## Homo sapiens KNTC1 (Kinetochore-associated protein 1) (entries 1 to 258 of 517)

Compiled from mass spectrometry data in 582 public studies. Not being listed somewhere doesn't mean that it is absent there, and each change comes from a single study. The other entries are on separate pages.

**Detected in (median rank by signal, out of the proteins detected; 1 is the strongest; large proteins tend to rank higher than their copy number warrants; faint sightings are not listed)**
- OCI-Ly1 cells  no. 270 of 7900 (1 study)
- cervical squamous cell carcinoma cells  no. 280 of 6300 (1 study)
- NCI-H1568 cells  no. 380 of 7200 (1 study)
- LM2 cells  no. 400 of 7400 (1 study)
- melanoma cells  no. 420 of 7400 (1 study)
- MDA-MB-231-LM2 cells  no. 370 of 5600 (1 study)
- NALM-6 cells  no. 540 of 8100 (1 study)
- THP-1 macrophages (Homo sapiens with Vaccinia virus)  no. 560 of 7200 (1 study)
- lung adenocarcinoma cells  no. 390 of 3400 (2 studies, 88 to 690)
- giant cell tumor of bone cells  no. 580 of 7000 (1 study)
- ovarian clear cell carcinoma cells  no. 630 of 6100 (1 study)
- skull bone marrow  no. 560 of 4300 (1 study)
- fibroblasts (Homo sapiens with Murine respirovirus)  no. 740 of 7300 (1 study)
- A549-hACE2 cells (Homo sapiens with Severe acute respiratory syndrome coronavirus 2)  no. 760 of 6700 (1 study)
- A549-hACE2 cells  no. 790 of 6700 (1 study)
- GP2d cells  no. 760 of 6200 (1 study)
- K029A cells  no. 820 of 6600 (1 study)
- D283 Med cells  no. 1000 of 9600 (1 study)
- osteosarcoma cells  no. 940 of 7100 (1 study)
- MEL202 R625G-DEG cells  no. 1000 of 7900 (1 study)
- LNCaP AI cells  no. 990 of 6700 (1 study)
- SNU-423 cells  no. 990 of 6600 (1 study)
- A549 cells (Homo sapiens with Simian adenovirus Y25 with Severe acute respiratory syndrome coronavirus 2)  no. 980 of 6400 (1 study)
- stem cell-derived cerebral organoids  no. 920 of 5600 (1 study)
- AsPC-1 cells  no. 1000 of 6700 (1 study)
- SK-BR-3 cells  no. 920 of 5600 (1 study)
- glioma stem cells  no. 1200 of 8500 (2 studies, 560 to 1800)
- renal proximal tubular epithelial cells (Homo sapiens with BK polyomavirus)  no. 1100 of 7500 (1 study)
- low-grade serous ovarian cancer cells  no. 750 of 3400 (1 study)
- soleus muscle  no. 990 of 5800 (1 study)
- bone marrow mesenchymal stem cells  no. 1100 of 7100 (1 study)
- TIG-3 cells  no. 1100 of 6700 (1 study)
- COR-L24 cells  no. 1200 of 8500 (1 study)
- A549-ACE2 cells (Homo sapiens with Severe acute respiratory syndrome-related coronavirus)  no. 1000 of 5700 (1 study)
- KM12SM cells  no. 1100 of 6700 (1 study)
- Panc 10.05 cells  no. 1000 of 5500 (1 study)
- renal proximal tubular epithelial cells  no. 1200 of 7500 (1 study)
- HaCaT cells (Homo sapiens with Human alphaherpesvirus 1)  no. 1000 of 5800 (1 study)
- 1BR3-hTERT cells  no. 1200 of 7400 (1 study)
- HFFF-TERT fibroblasts (Homo sapiens with Vaccinia virus)  no. 1200 of 6900 (2 studies, 1100 to 1300)
- vertebra  no. 1100 of 5700 (1 study)
- HFFF2 cells (Homo sapiens with Human betaherpesvirus 5)  no. 1200 of 6800 (1 study)
- KM12L4a cells  no. 1100 of 5600 (1 study)
- SK-MEL-239 cells  no. 1000 of 4700 (1 study)
- HFFF-TERT fibroblasts  no. 1200 of 6900 (2 studies, 1200 to 1300)
- mesangial cells  no. 1200 of 6800 (1 study)
- HCCLM3 cells  no. 1200 of 5800 (1 study)
- JJN-3 cells  no. 1400 of 8400 (1 study)
- HFFF-TERT fibroblasts (Homo sapiens with human cytomegalovirus)  no. 1200 of 5800 (1 study)
- Hep3B2.1-7 cells  no. 1300 of 6600 (1 study)
- LS1034 cells  no. 1400 of 7900 (1 study)
- TEX cells  no. 1300 of 6800 (1 study)
- 1321N1 cells  no. 1700 of 11000 (1 study)
- vertebra bone marrow  no. 1200 of 5400 (1 study)
- bone marrow stromal stem cells  no. 1000 of 3700 (1 study)
- osteoblasts  no. 1400 of 7100 (1 study)
- testis  no. 1300 of 5700 (1 study)
- MCF7 and T47D cells  no. 1500 of 7400 (1 study)
- BJ-5ta cells  no. 1400 of 6400 (1 study)
- embryoid bodies  no. 1500 of 7200 (1 study)
- HMC3 cells  no. 1600 of 8200 (1 study)
- Panc-1 cells  no. 1400 of 6600 (5 studies, 640 to 3200)
- H1299 cells  no. 1500 of 7300 (3 studies, 580 to 3300)
- BT-20 cells  no. 1600 of 8100 (1 study)
- T24 cells  no. 1600 of 7700 (2 studies, 610 to 2600)
- KBM-7 cells  no. 1700 of 7500 (1 study)
- T47D cells  no. 1500 of 5900 (3 studies, 400 to 2700)
- A549 cells (Homo sapiens with Influenza B virus)  no. 1400 of 5300 (1 study)
- IMR-32 cells  no. 1100 of 3200 (1 study)
- KM12C cells  no. 1600 of 6800 (1 study)
- urothelial cells (Homo sapiens with BK polyomavirus)  no. 1700 of 7500 (1 study)
- Ewing sarcoma cells  no. 1700 of 7300 (1 study)
- NCI-H660 cells  no. 2000 of 9500 (1 study)
- HFFF2 cells  no. 1700 of 6700 (1 study)
- BT-474 cells  no. 1600 of 6100 (3 studies, 700 to 3000)
- LS180 cells  no. 2200 of 11000 (1 study)
- induced pluripotent stem cells  no. 1800 of 7700 (14 studies, middle half 1600 to 3000)
- urothelial cells  no. 1800 of 7500 (1 study)
- foreskin fibroblasts  no. 1800 of 7200 (1 study)
- SKOV3-IP1 cells  no. 1700 of 6300 (1 study)
- embryonic stem cells  no. 1800 of 7200 (5 studies, 750 to 3800)
- prostate tumor orthograft (Homo sapiens with Mus musculus)  no. 1200 of 3000 (1 study)
- HPAC cells  no. 1700 of 6100 (1 study)
- pelvis  no. 1600 of 5400 (1 study)
- Ishikawa cells  no. 1800 of 6800 (1 study)
- colon organoids  no. 1300 of 3300 (1 study)
- Ramos cells  no. 1700 of 5500 (4 studies, 1400 to 2400)
- HFFF-TERT fibroblasts (Homo sapiens with Human betaherpesvirus 5)  no. 1900 of 7000 (2 studies, 1200 to 2600)
- UM-UC-3 cells  no. 1400 of 4100 (2 studies, 1300 to 1600)
- blood  no. 1300 of 3400 (1 study)
- K562 cells  no. 1800 of 6500 (18 studies, middle half 1400 to 2500)
- T-ALL cells  no. 2000 of 7500 (1 study)
- hepatocytes  no. 1600 of 4600 (2 studies, 1300 to 1800)
- umbilical vein endothelial cells  no. 1800 of 5900 (2 studies, 1600 to 2000)
- neuroblastoma cells  no. 1400 of 3800 (1 study)
- GAMG cells  no. 2000 of 7000 (2 studies, 1900 to 2100)
- pelvis bone marrow  no. 1700 of 5500 (1 study)
- MKL-1 cells (Homo sapiens with Merkel cell polyomavirus)  no. 1500 of 3900 (1 study)
- cultured breast cell line  no. 2000 of 6900 (1 study)
- HGEK-16 gingival keratinocytes (Homo sapiens with Aggregatibacter actinomycetemcomitans)  no. 1400 of 3300 (1 study)
- HT-1080 cells  no. 2200 of 8500 (2 studies, 2100 to 2300)
- MAST109 cells  no. 2300 of 8700 (1 study)
- SW1990 cells  no. 2000 of 7000 (1 study)
- BxPC-3 cells  no. 1400 of 3400 (2 studies)
- U2OS cells  no. 2000 of 6600 (13 studies, middle half 1500 to 2600)
- RPMI-8226 cells  no. 1900 of 6200 (2 studies, 620 to 3200)
- DAOY cells  no. 1900 of 5900 (2 studies, 1600 to 2200)
- A2780 cells  no. 2100 of 7300 (3 studies, 1100 to 2900)
- A-498 cells  no. 2100 of 7400 (1 study)
- A549 cells (Homo sapiens with Influenza A virus)  no. 2100 of 7100 (4 studies, 760 to 3400)
- AML cells  no. 1900 of 5700 (3 studies, 830 to 4600)
- Mast97 cells  no. 2300 of 8700 (1 study)
- HGEK-16 gingival keratinocytes (Homo sapiens with Aggregatibacter aphrophilus)  no. 1500 of 3300 (1 study)
- A549-ACE2 cells (Homo sapiens with Severe acute respiratory syndrome coronavirus 2)  no. 1900 of 5700 (3 studies, 920 to 2700)
- KYSE-270 cells  no. 2300 of 8300 (1 study)
- ML-2 cells  no. 1900 of 5800 (1 study)
- Jurkat cells  no. 2100 of 6800 (11 studies, middle half 1600 to 3600)
- SW620 cells  no. 2100 of 6800 (3 studies, 1900 to 2700)
- WM239A cells  no. 2200 of 7200 (1 study)
- Caco-2 cells  no. 2100 of 6800 (3 studies, 1100 to 2900)
- SEM cells  no. 2300 of 8100 (1 study)
- HL-60 cells  no. 2000 of 5700 (3 studies, 890 to 2300)
- hepatocyte spheroids  no. 1500 of 3200 (1 study)
- bladder cancer cell lines  no. 1800 of 4900 (1 study)
- RS4;11 cells  no. 2000 of 5800 (1 study)
- CHME3 cells  no. 1600 of 3800 (1 study)
- HGEK-16 gingival keratinocytes (Homo sapiens with Aggregatibacter aphrophilus with Aggregatibacter actinomycetemcomitans)  no. 1500 of 3300 (1 study)
- astrocytes  no. 1500 of 3200 (2 studies, 1500 to 1600)
- A549-ACE2 cells  no. 2000 of 5700 (3 studies, 940 to 2800)
- HAP1 cells  no. 2200 of 7100 (10 studies, middle half 1900 to 2700)
- iPSC-derived astrocytes (Homo sapiens with JC polyomavirus)  no. 2300 of 7600 (1 study)
- Ewing sarcoma xenograft tumors (Homo sapiens with Mus musculus)  no. 2000 of 5600 (1 study)
- JHOC-5 cells  no. 2200 of 6900 (2 studies, 1900 to 2500)
- hTERT RPE-1 cells  no. 2400 of 7800 (2 studies, 840 to 3900)
- skull  no. 1900 of 5100 (1 study)
- cultured cancer cells  no. 2500 of 8300 (1 study)
- SaOS-2 cells  no. 2000 of 5400 (2 studies)
- MRC-5 cells  no. 1600 of 3500 (1 study)
- cancer cell lines  no. 2300 of 6900 (2 studies, 2200 to 2400)
- SH-SY5Y cells  no. 2400 of 7500 (12 studies, middle half 1400 to 2900)
- A549 cells (Homo sapiens with Human adenovirus C serotype 5)  no. 2100 of 5600 (1 study)
- SK-N-BE(2) cells (Homo sapiens with Human alphaherpesvirus 3)  no. 2100 of 5600 (1 study)
- A673 cells  no. 2200 of 5900 (2 studies, 990 to 3400)
- A375 cells  no. 2200 of 6100 (11 studies, middle half 1700 to 2800)
- A549 cells  no. 2300 of 6500 (21 studies, middle half 1900 to 3000)
- 22Rv1 cells  no. 2200 of 6000 (5 studies, 770 to 2700)
- NCI-H929 cells  no. 2600 of 8500 (1 study)
- 143B cells  no. 1900 of 4500 (1 study)
- KG-1 cells  no. 2200 of 6000 (1 study)
- HaCaT cells  no. 2600 of 8400 (3 studies, 1000 to 2900)
- iPSC-derived midbrain progenitor cells  no. 2400 of 6700 (1 study)
- Burkitt lymphoma tumor  no. 2000 of 4900 (1 study)
- U1 cells (Homo sapiens with Human immunodeficiency virus 1)  no. 2400 of 6400 (1 study)
- RC-K8 cells  no. 2600 of 7800 (1 study)
- HEK293T cells (Homo sapiens with Severe acute respiratory syndrome coronavirus 2)  no. 2200 of 5200 (1 study)
- C-28/I2 cells  no. 1800 of 3800 (1 study)
- KCNR cells  no. 2800 of 8700 (1 study)
- Caco-2 cells (Homo sapiens with Severe acute respiratory syndrome coronavirus 2)  no. 2200 of 5200 (3 studies, 1800 to 2900)
- HGEK-16 gingival keratinocytes  no. 1700 of 3100 (1 study)
- DU145 cells  no. 2400 of 6200 (2 studies, 2000 to 2700)
- Kasumi-1 cells  no. 2000 of 4500 (3 studies, 1400 to 3100)
- NT2-D1 cells  no. 2100 of 4800 (1 study)
- Calu-3 cells (Homo sapiens with Severe acute respiratory syndrome coronavirus 2)  no. 2600 of 7400 (4 studies, 1300 to 4600)
- cerebral organoids  no. 2500 of 6800 (3 studies, 1700 to 4500)
- IGROV1 cells  no. 2200 of 5200 (1 study)
- U-937 cells  no. 2500 of 6400 (3 studies, 1500 to 3000)
- SW1463 cells  no. 2900 of 8600 (1 study)
- MDA-MB-231 cells  no. 2400 of 5900 (18 studies, middle half 1500 to 3100)
- ARPE-19 cells  no. 2500 of 6600 (2 studies, 1400 to 3700)
- HT-29 cells  no. 2900 of 8300 (4 studies, 2400 to 3500)
- glioblastoma cells  no. 2900 of 8700 (2 studies, 1100 to 4800)
- PNT1A cells  no. 2300 of 5300 (1 study)
- Huh7 cells (Homo sapiens with MERS coronavirus)  no. 2600 of 6900 (1 study)
- BT-549 cells  no. 2700 of 7200 (2 studies, 2000 to 3400)
- MFM223 and MDA-MB-231 cells  no. 2600 of 6900 (1 study)
- KM12 cells  no. 2400 of 5500 (2 studies, 1300 to 3400)
- NB1 cells  no. 2900 of 8300 (2 studies, 2500 to 3400)
- SK-MEL-28 cells  no. 3300 of 11000 (1 study)
- T2 cells  no. 2200 of 4700 (1 study)
- MM.1S cells  no. 2600 of 6800 (5 studies, 880 to 4400)
- NB4 cells  no. 2500 of 6000 (1 study)
- fibroblasts (Homo sapiens with human cytomegalovirus)  no. 2600 of 6600 (1 study)
- HEL92.1.7 cells  no. 2400 of 5800 (1 study)
- HEK293T cells  no. 2500 of 6300 (30 studies, middle half 1700 to 3000)
- prostate cancer cells  no. 2900 of 8400 (2 studies, 2400 to 3500)
- HEK293 cells  no. 2700 of 7100 (31 studies, middle half 2400 to 3800)
- BE(2)-C cells  no. 2400 of 5400 (2 studies, 1600 to 3200)
- HUVEC-CS cells  no. 2500 of 5900 (1 study)
- SK-N-BE(2) cells  no. 2700 of 6600 (2 studies, 2100 to 3200)
- neural progenitor cells  no. 2800 of 7300 (3 studies, 1200 to 4400)
- iPS cells  no. 2000 of 3800 (4 studies, 1700 to 2400)
- Huh7 cells (Homo sapiens with SARS coronavirus)  no. 2700 of 6500 (1 study)
- SW1710 cells  no. 1700 of 2500 (1 study)
- pluripotent stem cells  no. 2500 of 5600 (1 study)
- ES-2 cells  no. 2300 of 4800 (1 study)
- Flp-In 293 cells  no. 2900 of 7700 (1 study)
- Flp-In T-REx 293 cells  no. 3000 of 8300 (1 study)
- SK-OV-3 cells  no. 2300 of 4900 (2 studies, 2000 to 2700)
- OV81.2 cells  no. 2900 of 7200 (1 study)
- iPSC-derived cardiac cells  no. 2800 of 6800 (1 study)
- kidney tubular epithelial cells  no. 3300 of 9200 (1 study)
- RD cells  no. 3000 of 7700 (2 studies, 2600 to 3400)
- MDA-MB-468 cells  no. 2800 of 6700 (3 studies, 890 to 3000)
- dermal microvascular endothelial cells  no. 2800 of 6700 (2 studies, 1300 to 4300)
- SET-2 cells  no. 2700 of 5900 (1 study)
- MOLM-13 cells  no. 3000 of 7600 (2 studies, 3000 to 3100)
- BLM cells  no. 3100 of 7700 (1 study)
- cancer-associated fibroblasts  no. 2900 of 6700 (2 studies)
- CD4+ T cells  no. 3100 of 7700 (2 studies, 1900 to 4300)
- VCaP cells  no. 2800 of 6300 (2 studies, 2300 to 3300)
- brain microvascular endothelial cells  no. 2500 of 4900 (3 studies, 2500 to 3500)
- iPSC-derived neuronal cells  no. 3100 of 7600 (1 study)
- RERF-LC-KJ cells  no. 2000 of 3300 (1 study)
- Huh7 cells  no. 3100 of 7400 (7 studies, 680 to 5000)
- WaGa cells (Homo sapiens with Merkel cell polyomavirus)  no. 2300 of 4200 (1 study)
- 293T cells (Homo sapiens with Severe acute respiratory syndrome coronavirus 2)  no. 3100 of 7600 (1 study)
- 293T cells  no. 3200 of 7600 (1 study)
- neural stem cells  no. 3300 of 8400 (2 studies, 3100 to 3600)
- lymphoma cell lines  no. 3500 of 9100 (1 study)
- KG-1a cells  no. 2800 of 6000 (1 study)
- SIG-M5 cells  no. 2800 of 5800 (1 study)
- PLB-985 cells  no. 2800 of 5900 (1 study)
- keratinocytes  no. 2300 of 4100 (2 studies, 1900 to 2800)
- T-REx-293 cells  no. 3100 of 7100 (2 studies, 2400 to 3700)
- fibroblasts  no. 3100 of 7300 (3 studies, 730 to 4100)
- trophectoderm-like cells  no. 3400 of 8600 (1 study)
- Merkel cell carcinoma xenograft tumor (Homo sapiens with Mus musculus)  no. 3800 of 11000 (1 study)
- H4 neuroglioma cells  no. 2200 of 3500 (1 study)
- SUM159PT cells  no. 2800 of 5600 (5 studies, 810 to 3200)
- H441 cells  no. 3300 of 7700 (2 studies, 3200 to 3300)
- CD34+ hematopoietic stem/progenitor cells  no. 3100 of 7000 (1 study)
- HCT116 cells  no. 3100 of 6700 (15 studies, middle half 2200 to 4300)
- iPSC-derived cardiomyocytes  no. 3900 of 11000 (1 study)
- PC-3 cells  no. 3000 of 6600 (8 studies, middle half 2400 to 3500)
- podocytes  no. 2000 of 2900 (1 study)
- bone marrow mesenchymal stromal cells  no. 2900 of 5800 (1 study)
- LNCaP cells  no. 3000 of 6300 (5 studies, 1100 to 3800)
- OCI-AML5 cells  no. 2900 of 5900 (1 study)
- EA.hy926 cells  no. 3300 of 7900 (2 studies, 3000 to 3600)
- THP-1 cells  no. 3000 of 6100 (8 studies, middle half 2500 to 3500)
- MCF-7 cells  no. 3200 of 7200 (15 studies, middle half 2200 to 3700)
- EOL-1 cells  no. 2900 of 5900 (1 study)
- JeKo-1 cells  no. 2800 of 5500 (1 study)
- HepG2 cells  no. 3200 of 7200 (13 studies, middle half 2300 to 3800)
- Huh7 cells (Homo sapiens with Severe acute respiratory syndrome coronavirus 2)  no. 3300 of 7600 (1 study)
- iPSC-derived cardiomyocyte differentiation culture  no. 2500 of 4400 (1 study)
- PeTa cells  no. 2300 of 3700 (1 study)
- induced neurons  no. 3400 of 7600 (3 studies, 830 to 4300)
- ChiPS4 cells  no. 2400 of 3900 (1 study)
- HEK293 Flp-In cells  no. 3600 of 8400 (1 study)
- PL-21 cells  no. 2900 of 5700 (1 study)
- peripheral blood mononuclear cells  no. 3100 of 6300 (1 study)
- KGN cells  no. 2300 of 3500 (1 study)
- synovial fibroblasts  no. 3000 of 6000 (1 study)
- skin fibroblasts  no. 2500 of 4100 (1 study)
- MM6 cells  no. 3000 of 5900 (1 study)
- iPSC-derived dopaminergic neurons  no. 3700 of 8800 (1 study)
- MNT-1 cells  no. 3000 of 5800 (2 studies, 1800 to 4200)